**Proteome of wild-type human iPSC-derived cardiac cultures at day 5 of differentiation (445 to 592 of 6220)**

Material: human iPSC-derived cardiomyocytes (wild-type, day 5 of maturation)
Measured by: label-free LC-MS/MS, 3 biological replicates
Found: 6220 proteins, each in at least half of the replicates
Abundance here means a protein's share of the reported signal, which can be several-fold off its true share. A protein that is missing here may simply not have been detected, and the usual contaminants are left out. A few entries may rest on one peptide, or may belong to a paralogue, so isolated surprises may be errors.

Cold-inducible RNA-binding protein (CIRBP) [Q14011]; 0.031%
Serine/threonine-protein phosphatase PP1-beta catalytic subunit (PPP1CB) [P62140]; 0.031%
Ubiquitin carboxyl-terminal hydrolase 7 (USP7) [Q93009]; 0.031%
26S proteasome regulatory subunit 6A (PSMC3) [P17980]; 0.031%
Cytoplasmic dynein 1 intermediate chain 2 (DYNC1I2) [Q13409]; 0.031%
Acyl-protein thioesterase 1 (LYPLA1) [O75608]; 0.031%
Splicing factor U2AF 35 kDa subunit (U2AF1) [Q01081]; 0.031%
Heat shock protein 75 kDa, mitochondrial (TRAP1) [Q12931]; 0.031%
Insulin-like growth factor 2 mRNA-binding protein 3 (IGF2BP3) [O00425]; 0.031%
Coatomer subunit alpha (COPA) [P53621]; 0.031%
Dihydrolipoyllysine-residue acetyltransferase component of pyruvate dehydrogenase complex, mitochondrial (DLAT) [A0A7P0TBE2]; 0.031%
Alpha-aminoadipic semialdehyde dehydrogenase (ALDH7A1) [A0A1B0GTG2]; 0.03%
MICOS complex subunit MIC60 (IMMT) [B9A067]; 0.03%
Nuclear mitotic apparatus protein 1 (NUMA1) [A0A087WY61]; 0.03%
D-3-phosphoglycerate dehydrogenase (PHGDH) [O43175]; 0.03%
Peptidyl-prolyl cis-trans isomerase FKBP10 (FKBP10) [Q96AY3]; 0.03%
Chromobox protein homolog 5 (CBX5) [P45973]; 0.03%
Glyoxylate reductase/hydroxypyruvate reductase (GRHPR) [Q9UBQ7]; 0.03%
Chloride intracellular channel protein 1 (CLIC1) [O00299]; 0.03%
Fermitin family homolog 2 (FERMT2) [Q96AC1]; 0.03%
Multifunctional protein CAD (CAD) [P27708]; 0.03%
Moesin (MSN) [P26038]; 0.03%
Ribonucleoside-diphosphate reductase large subunit (RRM1) [P23921]; 0.03%
DnaJ homolog subfamily C member 8 (DNAJC8) [O75937]; 0.03%
Calumenin (CALU) [O43852]; 0.03%
Inorganic pyrophosphatase (PPA1) [Q15181]; 0.03%
Delta(3,5)-Delta(2,4)-dienoyl-CoA isomerase, mitochondrial (ECH1) [Q13011]; 0.03%
Serpin B6 (SERPINB6) [P35237]; 0.029%
Proteasome subunit beta type-4 (PSMB4) [P28070]; 0.029%
RNA helicase (DDX17) [A0A5H1ZRQ2]; 0.029%
Ribosomal protein L15 (RPL15) [E7EQV9]; 0.029%
Leucine-rich repeat-containing protein 59 (LRRC59) [Q96AG4]; 0.029%
SUMO-activating enzyme subunit 2 (UBA2) [Q9UBT2]; 0.029%
Reticulocalbin-2 (RCN2) [Q14257]; 0.029%
Trifunctional purine biosynthetic protein adenosine-3 (GART) [P22102]; 0.029%
Eukaryotic translation initiation factor 3 subunit C-like protein (EIF3CL) [B5ME19]; 0.029%
Very-long-chain (3R)-3-hydroxyacyl-CoA dehydratase 3 (HACD3) [Q9P035]; 0.029%
Solute carrier family 2, facilitated glucose transporter member 3 (SLC2A3) [P11169]; 0.028%
Nucleoprotein TPR (TPR) [P12270]; 0.028%
Structural maintenance of chromosomes protein 2 (SMC2) [O95347]; 0.028%
Ubiquitin-like protein NEDD8 (NEDD8) [Q15843]; 0.028%
Protein CutA (CUTA) [O60888]; 0.028%
Eukaryotic translation initiation factor 3 subunit D (EIF3D) [O15371]; 0.028%
ADP-ribosylation factor 1 (ARF1) [P84077]; 0.028%
Heterogeneous nuclear ribonucleoprotein H2 (HNRNPH2) [P55795]; 0.028%
Fatty acid-binding protein 5 (FABP5) [Q01469]; 0.028%
RNA helicase (DDX46) [A0A0C4DG89]; 0.028%
Nucleoside diphosphate kinase A (NME1) [P15531]; 0.028%
Aminopeptidase (NPEPPS) [E9PLK3]; 0.028%
DNA helicase (CHD4) [A0A2U3TZM0]; 0.028%
Small nuclear ribonucleoprotein-associated proteins B and B' (SNRPB) [P14678]; 0.028%
Adenylyl cyclase-associated protein 2 (CAP2) [P40123]; 0.028%
Myosin light polypeptide 6 (MYL6) [G3V1V0]; 0.028%
Eukaryotic translation initiation factor 3 subunit L (EIF3L) [Q9Y262]; 0.028%
Perilipin-3 (PLIN3) [O60664]; 0.028%
Leukotriene A-4 hydrolase (LTA4H) [P09960]; 0.028%
Microtubule-associated protein 1B (MAP1B) [P46821]; 0.028%
Tropomyosin alpha-3 chain (TPM3) [A0A087WWU8]; 0.028%
ATP-dependent RNA helicase DDX42 (DDX42) [Q86XP3]; 0.028%
RANBP2-like and GRIP domain-containing protein 5/6 (RGPD5) [Q99666]; 0.027%
Casein kinase II subunit alpha (CSNK2A1) [E7EU96]; 0.027%
Isopentenyl-diphosphate Delta-isomerase 1 (IDI1) [Q13907]; 0.027%
Glucosidase 2 subunit beta (PRKCSH) [K7ELL7]; 0.027%
Costars family protein ABRACL (ABRACL) [Q9P1F3]; 0.027%
Transmembrane emp24 domain-containing protein 10 (TMED10) [P49755]; 0.027%
Actin-like protein 6A (ACTL6A) [O96019]; 0.027%
Eukaryotic translation initiation factor 3 subunit G (EIF3G) [O75821]; 0.027%
TMEM256-PLSCR3 readthrough (NMD candidate) (TMEM256-PLSCR3) [K7ERE1]; 0.027%
Centromere/kinetochore protein zw10 homolog (ZW10) [O43264]; 0.027%
ATP-dependent 6-phosphofructokinase, platelet type (PFKP) [Q01813]; 0.027%
Pyruvate dehydrogenase E1 component subunit beta, mitochondrial (PDHB) [P11177]; 0.027%
Ubiquitin-conjugating enzyme E2 K (UBE2K) [P61086]; 0.027%
Lactoylglutathione lyase (GLO1) [Q04760]; 0.027%
Glutamine--tRNA ligase (QARS1) [P47897]; 0.027%
Prohibitin-2 (PHB2) [Q99623]; 0.027%
Proteasome activator complex subunit 3 (PSME3) [P61289]; 0.026%
Staphylococcal nuclease domain-containing protein 1 (SND1) [Q7KZF4]; 0.026%
Hydroxymethylglutaryl-CoA synthase, cytoplasmic (HMGCS1) [Q01581]; 0.026%
Eukaryotic translation initiation factor 3 subunit K (EIF3K) [Q9UBQ5]; 0.026%
Peptidylprolyl isomerase (FKBP1A) [F6T7Q3]; 0.026%
Serine/threonine-protein phosphatase 2A 65 kDa regulatory subunit A alpha isoform (PPP2R1A) [P30153]; 0.026%
FACT complex subunit SSRP1 (SSRP1) [Q08945]; 0.026%
Carnitine O-acetyltransferase (CRAT) [P43155]; 0.026%
Peptidyl-prolyl cis-trans isomerase FKBP3 (FKBP3) [Q00688]; 0.026%
Signal recognition particle 54 kDa protein (SRP54) [A0A7I2V5K0]; 0.026%
Histone deacetylase 1 (HDAC1) [Q13547]; 0.026%
Protein mago nashi homolog (MAGOH) [P61326]; 0.026%
AP complex subunit beta (AP2B1) [A0A087X253]; 0.026%
Coatomer subunit delta (ARCN1) [P48444]; 0.026%
DNA replication licensing factor MCM5 (MCM5) [P33992]; 0.026%
Ribulose-phosphate 3-epimerase (RPE) [C9J9T0]; 0.026%
Rho GDP-dissociation inhibitor 1 (ARHGDIA) [P52565]; 0.025%
Phosphoacetylglucosamine mutase (PGM3) [O95394]; 0.025%
Splicing factor 3B subunit 1 (SF3B1) [O75533]; 0.025%
Small ribosomal subunit protein eS21 (RPS21) [P63220]; 0.025%
Glutaredoxin-3 (GLRX3) [O76003]; 0.025%
Protein LSM12 homolog (LSM12) [K7ELG9]; 0.025%
Splicing factor 3A subunit 1 (SF3A1) [Q15459]; 0.025%
Annexin A3 (ANXA3) [P12429]; 0.025%
Carbonyl reductase [NADPH] 1 (CBR1) [P16152]; 0.025%
Endoplasmic reticulum resident protein 29 (ERP29) [P30040]; 0.025%
Insulin-degrading enzyme (IDE) [P14735]; 0.025%
Thioredoxin domain-containing protein 5 (TXNDC5) [Q8NBS9]; 0.025%
Nascent polypeptide-associated complex subunit alpha, muscle-specific form (NACA) [E9PAV3]; 0.025%
Nuclear pore complex protein Nup133 (NUP133) [Q8WUM0]; 0.025%
Filamin-C (FLNC) [Q14315]; 0.025%
Thimet oligopeptidase (THOP1) [P52888]; 0.025%
Pre-mRNA-processing factor 6 (PRPF6) [O94906]; 0.025%
Reticulocalbin-1 (RCN1) [Q15293]; 0.024%
Cytochrome c oxidase subunit 2 (MT-CO2) [P00403]; 0.024%
Small ribosomal subunit protein uS4 (RPS9) [P46781]; 0.024%
Lysine--tRNA ligase (KARS1) [Q15046]; 0.024%
Eukaryotic translation initiation factor 4 gamma 1 (EIF4G1) [Q04637]; 0.024%
Dipeptidyl peptidase 3 (DPP3) [G3V180]; 0.024%
Glutathione reductase, mitochondrial (GSR) [P00390]; 0.024%
Peptidyl-prolyl cis-trans isomerase E (PPIE) [Q9UNP9]; 0.024%
Ribosome-binding protein 1 (RRBP1) [Q9P2E9]; 0.024%
Nucleoplasmin-3 (NPM3) [O75607]; 0.024%
Proteasome activator complex subunit 2 (PSME2) [A0A087X1Z3]; 0.024%
Threonine--tRNA ligase 1, cytoplasmic (TARS1) [P26639]; 0.023%
10 kDa heat shock protein, mitochondrial (HSPE1-MOB4) [S4R3N1]; 0.023%
Coatomer subunit beta' (COPB2) [H0Y938]; 0.023%
Lysosome-associated membrane glycoprotein 1 (LAMP1) [P11279]; 0.023%
NAD-dependent protein deacetylase sirtuin-3, mitochondrial (SIRT3) [Q9NTG7]; 0.023%
SWI/SNF-related matrix-associated actin-dependent regulator of chromatin subfamily A member 5 (SMARCA5) [O60264]; 0.023%
26S proteasome regulatory subunit 6B (PSMC4) [P43686]; 0.023%
Spliceosome associated factor 3, U4/U6 recycling protein (SART3) [Q15020]; 0.023%
Complement component 1 Q subcomponent-binding protein, mitochondrial (C1QBP) [Q07021]; 0.023%
Beta-2-microglobulin (B2M) [P61769]; 0.023%
Adenine phosphoribosyltransferase (APRT) [P07741]; 0.023%
Vacuolar protein sorting-associated protein 29 (VPS29) [F8VXU5]; 0.023%
Spermidine synthase (SRM) [P19623]; 0.023%
Apoptotic chromatin condensation inducer in the nucleus (ACIN1) [Q9UKV3]; 0.023%
Alanine--tRNA ligase (AARS1) [A0A6Q8PFY2]; 0.023%
Methionine aminopeptidase 2 (METAP2) [F8VQZ7]; 0.023%
C-terminal-binding protein 1 (CTBP1) [Q13363]; 0.023%
U6 snRNA-associated Sm-like protein LSm4 (LSM4) [V9GZ56]; 0.023%
Cytochrome b-c1 complex subunit Rieske, mitochondrial (UQCRFS1) [P47985]; 0.023%
Proteasome subunit beta type-1 (PSMB1) [P20618]; 0.023%
Actin-related protein 2/3 complex subunit 4 (ARPC4) [P59998]; 0.023%
Eukaryotic translation initiation factor 4H (EIF4H) [A0A7I2V4E4]; 0.023%
AP-2 complex subunit mu (AP2M1) [Q96CW1]; 0.023%
Very low-density lipoprotein receptor (VLDLR) [A0A7P0T8N6]; 0.022%
Regulator of chromosome condensation (RCC1) [P18754]; 0.022%
Apoptosis inhibitor 5 (API5) [Q9BZZ5]; 0.022%
TATA-binding protein-associated factor 2N (TAF15) [Q92804]; 0.022%
Histone H2B type 1-L (H2BC13) [Q99880]; 0.022%
Tyrosine--tRNA ligase, cytoplasmic (YARS1) [P54577]; 0.022%